# Retinol-binding protein 3 (rbp3) in Danio rerio [F1Q9N9]

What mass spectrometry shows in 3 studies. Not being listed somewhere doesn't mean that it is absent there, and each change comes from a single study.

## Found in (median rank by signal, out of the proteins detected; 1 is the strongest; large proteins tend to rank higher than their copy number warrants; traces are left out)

eye	rank 150 of 1700 (2 studies, 130 to 170)

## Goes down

bbs1 knockout vs wild type [whole eyes of adult zebrafish]: 2.3× (n=4)

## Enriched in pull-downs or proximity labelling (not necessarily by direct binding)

AHA-labeled (4 mM, 48 h) vs unlabeled control [BONCAT (DBCO-agarose click) pull-downs from whole zebrafish larvae]: 4.4× (n=3)